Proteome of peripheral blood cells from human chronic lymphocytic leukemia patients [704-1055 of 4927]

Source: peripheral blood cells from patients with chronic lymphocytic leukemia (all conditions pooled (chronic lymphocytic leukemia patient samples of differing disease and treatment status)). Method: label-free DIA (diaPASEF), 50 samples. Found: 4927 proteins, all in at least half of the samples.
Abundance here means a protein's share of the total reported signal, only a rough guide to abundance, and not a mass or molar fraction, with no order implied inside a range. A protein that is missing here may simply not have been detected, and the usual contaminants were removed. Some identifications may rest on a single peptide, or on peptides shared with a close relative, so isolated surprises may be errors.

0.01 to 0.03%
  ABHD10 (Palmitoyl-protein thioesterase ABHD10, mitochondrial)
  ABI1 (Abl interactor 1)
  ACADVL (Very long-chain specific acyl-CoA dehydrogenase, mitochondrial)
  ACIN1 (Apoptotic chromatin condensation inducer in the nucleus)
  ACLY (ATP-citrate synthase)
  ACTL6A (Actin-like protein 6A)
  ADD1 (Alpha-adducin)
  ADD3 (Gamma-adducin)
  ADK (Adenosine kinase)
  ADPRS (ADP-ribosylhydrolase ARH3)
  AHSA1 (Activator of 90 kDa heat shock protein ATPase homolog 1)
  AIMP2 (Aminoacyl tRNA synthase complex-interacting multifunctional protein 2)
  AK3 (GTP:AMP phosphotransferase AK3, mitochondrial)
  ALB (Albumin)
  ANXA4 (Annexin A4)
  AP1M1 (AP-1 complex subunit mu-1)
  APEH (Acylamino-acid-releasing enzyme)
  APMAP (Adipocyte plasma membrane-associated protein)
  ARCN1 (Coatomer subunit delta)
  ARF6 (ADP-ribosylation factor 6)
  ARHGAP1 (Rho GTPase-activating protein 1)
  ARHGAP4 (Rho GTPase-activating protein 4)
  ARHGEF6 (Rho guanine nucleotide exchange factor 6)
  ARL8A (ADP-ribosylation factor-like protein 8A)
  ARPC3 (Actin-related protein 2/3 complex subunit 3)
  ATOX1 (Copper transport protein ATOX1)
  ATP1A1 (Sodium/potassium-transporting ATPase subunit alpha-1)
  ATP5PF (ATP synthase peripheral stalk subunit F6, mitochondrial)
  ATP6V1B2 (V-type proton ATPase subunit B, brain isoform)
  AXL (Tyrosine-protein kinase receptor UFO)
  BAX (Apoptosis regulator BAX)
  BIN1 (Myc box-dependent-interacting protein 1)
  BOLA2 (BolA-like protein 2)
  CAD (Multifunctional protein CAD)
  CANX (Calnexin)
  CAPZA2 (F-actin-capping protein subunit alpha-2)
  CAST (Calpastatin)
  CBR1 (Carbonyl reductase [NADPH] 1)
  CBX1 (Chromobox protein homolog 1)
  CCAR1 (Cell division cycle and apoptosis regulator protein 1)
  CD37 (Leukocyte antigen CD37)
  CD44 (CD44 antigen)
  CDC5L (Cell division cycle 5-like protein)
  CELF2 (CUGBP Elav-like family member 2)
  CGGBP1 (CGG triplet repeat-binding protein 1)
  CHCHD2 (Coiled-coil-helix-coiled-coil-helix domain-containing protein 2)
  CHD4 (Chromodomain-helicase-DNA-binding protein 4)
  CHMP4B (Charged multivesicular body protein 4b)
  CIRBP (Cold-inducible RNA-binding protein)
  CLIC6/CLIC5 (Chloride intracellular channel protein 6)
  CLTA (Clathrin light chain A)
  CMAS (N-acylneuraminate cytidylyltransferase)
  CNPY2 (Protein canopy homolog 2)
  COG5 (Conserved oligomeric Golgi complex subunit 5)
  COPB1 (Coatomer subunit beta)
  COPB2 (Coatomer subunit beta')
  COPG1 (Coatomer subunit gamma-1)
  CORO7 (Coronin-7)
  COX4I1 (Cytochrome c oxidase subunit 4 isoform 1, mitochondrial)
  COX6C (Cytochrome c oxidase subunit 6C)
  CPNE1 (Copine-1)
  CPNE3 (Copine-3)
  CPSF7 (Cleavage and polyadenylation specificity factor subunit 7)
  CPT1A (Carnitine O-palmitoyltransferase 1, liver isoform)
  CTBP1 (C-terminal-binding protein 1)
  CTSZ (Cathepsin Z)
  CYB5R1 (NADH-cytochrome b5 reductase 1)
  CYFIP2 (Cytoplasmic FMR1-interacting protein 2)
  DAD1 (Dolichyl-diphosphooligosaccharide--protein glycosyltransferase subunit DAD1)
  DARS2 (Aspartate--tRNA ligase, mitochondrial)
  DCTN2 (Dynactin subunit 2)
  DDI2 (Protein DDI1 homolog 2)
  DDX18 (ATP-dependent RNA helicase DDX18)
  DDX21 (Nucleolar RNA helicase 2)
  DDX23 (Probable ATP-dependent RNA helicase DDX23)
  DDX31 (ATP-dependent DNA helicase DDX31)
  DDX39A (ATP-dependent RNA helicase DDX39A)
  DDX3X (ATP-dependent RNA helicase DDX3X)
  DDX46 (Probable ATP-dependent RNA helicase DDX46)
  DERL1 (Derlin-1)
  DLAT (Dihydrolipoyllysine-residue acetyltransferase component of pyruvate dehydrogenase complex, mitochondrial)
  DNAJA3 (DnaJ homolog subfamily A member 3, mitochondrial)
  DNAJC8 (DnaJ homolog subfamily C member 8)
  DOCK2 (Dedicator of cytokinesis protein 2)
  DPP3 (Dipeptidyl peptidase 3)
  DPYSL2 (Dihydropyrimidinase-related protein 2)
  DR1 (Protein Dr1)
  DUT (Deoxyuridine 5'-triphosphate nucleotidohydrolase, mitochondrial)
  DYNLRB1 (Dynein light chain roadblock-type 1)
  ECHDC1 (Ethylmalonyl-CoA decarboxylase)
  EDF1 (Endothelial differentiation-related factor 1)
  EEF1A2 (Elongation factor 1-alpha 2)
  EFHD2 (EF-hand domain-containing protein D2)
  EIF1AX (Eukaryotic translation initiation factor 1A, X-chromosomal)
  EIF2S1 (Eukaryotic translation initiation factor 2 subunit 1)
  EIF2S3 (Eukaryotic translation initiation factor 2 subunit 3)
  EIF3F (Eukaryotic translation initiation factor 3 subunit F)
  EIF3G (Eukaryotic translation initiation factor 3 subunit G)
  EIF3I (Eukaryotic translation initiation factor 3 subunit I)
  EIF3K (Eukaryotic translation initiation factor 3 subunit K)
  EIF6 (Eukaryotic translation initiation factor 6)
  ELF1 (ETS-related transcription factor Elf-1)
  EML4 (Echinoderm microtubule-associated protein-like 4)
  EPRS1 (Bifunctional glutamate/proline--tRNA ligase)
  ESD (S-formylglutathione hydrolase)
  ETHE1 (Persulfide dioxygenase ETHE1, mitochondrial)
  EVL (Ena/VASP-like protein)
  FARSB (Phenylalanine--tRNA ligase beta subunit)
  FIS1 (Mitochondrial fission 1 protein)
  FKBP2 (Peptidyl-prolyl cis-trans isomerase FKBP2)
  FKBP3 (Peptidyl-prolyl cis-trans isomerase FKBP3)
  FLOT1 (Flotillin-1)
  G3BP1 (Ras GTPase-activating protein-binding protein 1)
  GAR1 (H/ACA ribonucleoprotein complex subunit 1)
  GCLC (Glutamate--cysteine ligase catalytic subunit)
  GCN1 (Stalled ribosome sensor GCN1)
  GET3 (ATPase GET3)
  GLS (Glutaminase kidney isoform, mitochondrial)
  GLYR1 (Cytokine-like nuclear factor N-PAC)
  GNAI3 (Guanine nucleotide-binding protein G(i) subunit alpha-3)
  GNG2 (Guanine nucleotide-binding protein G(I)/G(S)/G(O) subunit gamma-2)
  GPX4 (Phospholipid hydroperoxide glutathione peroxidase GPX4)
  H2BC20P/H2BC19P (Putative histone H2B type 2-C)
  HADH (Hydroxyacyl-coenzyme A dehydrogenase, mitochondrial)
  HARS1 (Histidine--tRNA ligase, cytoplasmic)
  HARS2 (Histidine--tRNA ligase, mitochondrial)
  HBA1 (Hemoglobin subunit alpha)
  HDGFL2 (Hepatoma-derived growth factor-related protein 2)
  HEBP2 (Heme-binding protein 2)
  HIBADH (3-hydroxyisobutyrate dehydrogenase, mitochondrial)
  HLA-DRA (HLA class II histocompatibility antigen, DR alpha chain)
  HMGA1 (High mobility group protein HMG-I/HMG-Y)
  HMGCL (Hydroxymethylglutaryl-CoA lyase, mitochondrial)
  HPCAL1 (Hippocalcin-like protein 1)
  HSD17B4 (Peroxisomal multifunctional enzyme type 2)
  HSD17B8 ((3R)-3-hydroxyacyl-CoA dehydrogenase)
  IARS2 (Isoleucine--tRNA ligase, mitochondrial)
  IDH1 (Isocitrate dehydrogenase [NADP] cytoplasmic)
  IKZF1 (DNA-binding protein Ikaros)
  IMPDH2 (Inosine-5'-monophosphate dehydrogenase 2)
  IPO5 (Importin-5)
  IRAG2 (Inositol 1,4,5-triphosphate receptor associated 2)
  ISOC2 (Isochorismatase domain-containing protein 2)
  ITGB2 (Integrin beta-2)
  KARS1 (Lysine--tRNA ligase)
  LGALS9B/LGALS9C (Galectin-9B)
  LMAN2 (Vesicular integral-membrane protein VIP36)
  LMNA (Prelamin-A/C)
  LONP1 (Lon protease homolog, mitochondrial)
  LRPPRC (Leucine-rich PPR motif-containing protein, mitochondrial)
  LRRC47 (Leucine-rich repeat-containing protein 47)
  LSM2 (U6 snRNA-associated Sm-like protein LSm2)
  LSM6 (U6 snRNA-associated Sm-like protein LSm6)
  LSM8 (U6 snRNA-associated Sm-like protein LSm8)
  LUC7L3 (Luc7-like protein 3)
  MAP2K2 (Dual specificity mitogen-activated protein kinase kinase 2)
  MAP4 (Microtubule-associated protein 4)
  MARS1 (Methionine--tRNA ligase, cytoplasmic)
  MAT2B (Methionine adenosyltransferase 2 subunit beta)
  MBNL1 (Muscleblind-like protein 1)
  MCCC1 (Methylcrotonoyl-CoA carboxylase subunit alpha, mitochondrial)
  MCCC2 (Methylcrotonoyl-CoA carboxylase beta chain, mitochondrial)
  ME2 (NAD-dependent malic enzyme, mitochondrial)
  MICAL1 ([F-actin]-monooxygenase MICAL1)
  MLEC (Malectin)
  MS4A1 (B-lymphocyte antigen CD20)
  MTA2 (Metastasis-associated protein MTA2)
  MTHFD1 (C-1-tetrahydrofolate synthase, cytoplasmic)
  MVP (Major vault protein)
  NAE1 (NEDD8-activating enzyme E1 regulatory subunit)
  NASP (Nuclear autoantigenic sperm protein)
  NCKAP1 (Nck-associated protein 1)
  NCKAP1L (Nck-associated protein 1-like)
  NDUFA13 (NADH dehydrogenase [ubiquinone] 1 alpha subcomplex subunit 13)
  NDUFA5 (NADH dehydrogenase [ubiquinone] 1 alpha subcomplex subunit 5)
  NDUFAB1 (Acyl carrier protein, mitochondrial)
  NDUFB10 (NADH dehydrogenase [ubiquinone] 1 beta subcomplex subunit 10)
  NDUFS2 (NADH dehydrogenase [ubiquinone] iron-sulfur protein 2, mitochondrial)
  NDUFS3 (NADH dehydrogenase [ubiquinone] iron-sulfur protein 3, mitochondrial)
  NDUFV1 (NADH dehydrogenase [ubiquinone] flavoprotein 1, mitochondrial)
  NECAP2 (Adaptin ear-binding coat-associated protein 2)
  NHERF1 (Na(+)/H(+) exchange regulatory cofactor NHE-RF1)
  NHP2 (H/ACA ribonucleoprotein complex subunit 2)
  NIPSNAP1 (Protein NipSnap homolog 1)
  NME1 (Nucleoside diphosphate kinase A)
  NMT1 (Glycylpeptide N-tetradecanoyltransferase 1)
  NSUN2 (RNA cytosine C(5)-methyltransferase NSUN2)
  NT5C (5'(3')-deoxyribonucleotidase, cytosolic type)
  NUDT5 (ADP-sugar pyrophosphatase)
  OLA1 (Obg-like ATPase 1)
  OSTC (Oligosaccharyltransferase complex subunit OSTC)
  OXCT1 (Succinyl-CoA:3-ketoacid coenzyme A transferase 1, mitochondrial)
  P0DOX7 (Immunoglobulin kappa light chain)
  PAFAH1B1 (Platelet-activating factor acetylhydrolase IB subunit beta)
  PAFAH1B2 (Platelet-activating factor acetylhydrolase IB subunit alpha2)
  PAICS (Bifunctional phosphoribosylaminoimidazole carboxylase/phosphoribosylaminoimidazole succinocarboxamide synthetase)
  PAK1 (Serine/threonine-protein kinase PAK 1)
  PAK2 (Serine/threonine-protein kinase PAK 2)
  PAX5 (Paired box protein Pax-5)
  PAXX (Protein PAXX)
  PCNP (PEST proteolytic signal-containing nuclear protein)
  PDAP1 (28 kDa heat- and acid-stable phosphoprotein)
  PDCD5 (Programmed cell death protein 5)
  PDCD6 (Programmed cell death protein 6)
  PDLIM1 (PDZ and LIM domain protein 1)
  PDPR (Pyruvate dehydrogenase phosphatase regulatory subunit, mitochondrial)
  PFAS (Phosphoribosylformylglycinamidine synthase)
  PFKP (ATP-dependent 6-phosphofructokinase, platelet type)
  PGM1 (Phosphoglucomutase-1)
  PLEKHA2 (Pleckstrin homology domain-containing family A member 2)
  PLP2 (Proteolipid protein 2)
  PML (Protein PML)
  PNP (Purine nucleoside phosphorylase)
  POLDIP3 (Polymerase delta-interacting protein 3)
  PPP1CB (Serine/threonine-protein phosphatase PP1-beta catalytic subunit)
  PPP1R12A (Protein phosphatase 1 regulatory subunit 12A)
  PPP1R7 (Protein phosphatase 1 regulatory subunit 7)
  PPP2R1A (Serine/threonine-protein phosphatase 2A 65 kDa regulatory subunit A alpha isoform)
  PPP3CA (Protein phosphatase 3 catalytic subunit alpha)
  PRMT1 (Protein arginine N-methyltransferase 1)
  PRPF6 (Pre-mRNA-processing factor 6)
  PSMA2 (Proteasome subunit alpha type-2)
  PSMA4 (Proteasome subunit alpha type-4)
  PSMB2 (Proteasome subunit beta type-2)
  PSMB3 (Proteasome subunit beta type-3)
  PSMC1 (26S proteasome regulatory subunit 4)
  PSMC2 (26S proteasome regulatory subunit 7)
  PSMC4 (26S proteasome regulatory subunit 6B)
  PSMC5 (26S proteasome regulatory subunit 8)
  PSMC6 (26S proteasome regulatory subunit 10B)
  PSMD11 (26S proteasome non-ATPase regulatory subunit 11)
  PSMD3 (26S proteasome non-ATPase regulatory subunit 3)
  PSMD5 (26S proteasome non-ATPase regulatory subunit 5)
  PSMD6 (26S proteasome non-ATPase regulatory subunit 6)
  PSMD9 (26S proteasome non-ATPase regulatory subunit 9)
  PTBP3 (Polypyrimidine tract-binding protein 3)
  PTPRCAP (Protein tyrosine phosphatase receptor type C-associated protein)
  PUF60 (Poly(U)-binding-splicing factor PUF60)
  PYM1 (Partner of Y14 and mago)
  RAB14 (Ras-related protein Rab-14)
  RAB2A (Ras-related protein Rab-2A)
  RAB43 (Ras-related protein Rab-43)
  RAD23A (UV excision repair protein RAD23 homolog A)
  RASSF2 (Ras association domain-containing protein 2)
  RBM12 (RNA-binding protein 12)
  RBM39 (RNA-binding protein 39)
  RHOC (Rho-related GTP-binding protein RhoC)
  RNPS1 (RNA-binding protein with serine-rich domain 1)
  RO60 (RNA-binding protein RO60)
  RPA3 (Replication protein A 14 kDa subunit)
  RPL23 (Large ribosomal subunit protein uL14)
  RPL9 (Large ribosomal subunit protein uL6)
  RPS10 (Small ribosomal subunit protein eS10)
  RPS17 (Small ribosomal subunit protein eS17)
  RPS21 (Small ribosomal subunit protein eS21)
  RPS24 (Small ribosomal subunit protein eS24)
  RPS29 (Small ribosomal subunit protein uS14)
  RPS7 (Small ribosomal subunit protein eS7)
  RSL1D1 (Ribosomal L1 domain-containing protein 1)
  RTCA (RNA 3'-terminal phosphate cyclase)
  RTN4 (Reticulon-4)
  RUVBL1 (RuvB-like 1)
  SAFB2 (Scaffold attachment factor B2)
  SAR1A (Small COPII coat GTPase SAR1A)
  SARS1 (Serine--tRNA ligase, cytoplasmic)
  SASH3 (SAM and SH3 domain-containing protein 3)
  SCCPDH (Saccharopine dehydrogenase-like oxidoreductase)
  SCP2 (Sterol carrier protein 2)
  SDHD (Succinate dehydrogenase [ubiquinone] cytochrome b small subunit, mitochondrial)
  SEC13 (Protein SEC13 homolog)
  SEC24C (Protein transport protein Sec24C)
  SEC61A1 (Protein transport protein Sec61 subunit alpha isoform 1)
  SEC61B (Protein transport protein Sec61 subunit beta)
  SEPTIN2 (Septin-2)
  SERPINB6 (Serpin B6)
  SF3A1 (Splicing factor 3A subunit 1)
  SF3A3 (Splicing factor 3A subunit 3)
  SF3B4 (Splicing factor 3B subunit 4)
  SIKE1 (Suppressor of IKBKE 1)
  SLC25A1 (Tricarboxylate transport protein, mitochondrial)
  SLTM (SAFB-like transcription modulator)
  SMARCA5 (SWI/SNF-related matrix-associated actin-dependent regulator of chromatin subfamily A member 5)
  SMC1A (Structural maintenance of chromosomes protein 1A)
  SMC3 (Structural maintenance of chromosomes protein 3)
  SNRNP40 (U5 small nuclear ribonucleoprotein 40 kDa protein)
  SNRPA (U1 small nuclear ribonucleoprotein A)
  SNRPC (U1 small nuclear ribonucleoprotein C)
  SNRPE (Small nuclear ribonucleoprotein E)
  SNRPF (Small nuclear ribonucleoprotein F)
  SNX1 (Sorting nexin-1)
  SON (Protein SON)
  SRRT (Serrate RNA effector molecule homolog)
  SRSF6 (Serine/arginine-rich splicing factor 6)
  SSB (Lupus La protein)
  SSR3 (Translocon-associated protein subunit gamma)
  SSR4 (Translocon-associated protein subunit delta)
  STK24 (Serine/threonine-protein kinase 24)
  STK3 (Serine/threonine-protein kinase 3)
  STK4 (Serine/threonine-protein kinase 4)
  STOML2 (Stomatin-like protein 2, mitochondrial)
  STT3A (Dolichyl-diphosphooligosaccharide--protein glycosyltransferase subunit STT3A)
  SUCLA2 (Succinate--CoA ligase [ADP-forming] subunit beta, mitochondrial)
  SURF1 (Surfeit locus protein 1)
  SYNE1 (Nesprin-1)
  SYNGR2 (Synaptogyrin-2)
  TAP1 (Antigen peptide transporter 1)
  TARS1 (Threonine--tRNA ligase 1, cytoplasmic)
  TCERG1 (Transcription elongation regulator 1)
  TCOF1 (Treacle protein)
  TIAL1 (Nucleolysin TIAR)
  TIMM13 (Mitochondrial import inner membrane translocase subunit Tim13)
  TIMM8A (Mitochondrial import inner membrane translocase subunit Tim8 A)
  TMA7 (Translation machinery-associated protein 7)
  TMED9 (Transmembrane emp24 domain-containing protein 9)
  TMEM43 (Transmembrane protein 43)
  TMX4 (Thioredoxin-related transmembrane protein 4)
  TNFAIP8 (Tumor necrosis factor alpha-induced protein 8)
  TNPO1 (Transportin-1)
  TOMM22 (Mitochondrial import receptor subunit TOM22 homolog)
  TOP1 (DNA topoisomerase 1)
  TOP2B (DNA topoisomerase 2-beta)
  TPR (Nucleoprotein TPR)
  TRA2B (Transformer-2 protein homolog beta)
  TRAF3IP3 (TRAF3-interacting JNK-activating modulator)
  TRAP1 (Heat shock protein 75 kDa, mitochondrial)
  TSFM (Elongation factor Ts, mitochondrial)
  TSTD1 (Thiosulfate:glutathione sulfurtransferase)
  TUBA1C (Tubulin alpha-1C chain)
  TXNDC17 (Thioredoxin domain-containing protein 17)
  TYMP (Thymidine phosphorylase)
  U2SURP (U2 snRNP-associated SURP motif-containing protein)
  UBA6 (Ubiquitin-like modifier-activating enzyme 6)
  UBE2D2 (Ubiquitin-conjugating enzyme E2 D2)
  UBE2M (NEDD8-conjugating enzyme Ubc12)
  UQCRB (Cytochrome b-c1 complex subunit 7)
  UQCRFS1 (Cytochrome b-c1 complex subunit Rieske, mitochondrial)
  USO1 (General vesicular transport factor p115)
  USP14 (Ubiquitin carboxyl-terminal hydrolase 14)
  USP39 (Ubiquitin carboxyl-terminal hydrolase 39)
  VCL (Vinculin)
  VPS13C (Intermembrane lipid transfer protein VPS13C)
  VPS29 (Vacuolar protein sorting-associated protein 29)
  VPS35 (Vacuolar protein sorting-associated protein 35)
  VPS4B (Vacuolar protein sorting-associated protein 4B)
  WARS1 (Tryptophan--tRNA ligase, cytoplasmic)
  WAS (Actin nucleation-promoting factor WAS)
  XPO1 (Exportin-1)
  XRN2 (5'-3' exoribonuclease 2)
  YARS1 (Tyrosine--tRNA ligase, cytoplasmic)
  ZC3HAV1 (Zinc finger CCCH-type antiviral protein 1)
  ZCCHC8 (Zinc finger CCHC domain-containing protein 8)
  ZNF549 (Zinc finger protein 549)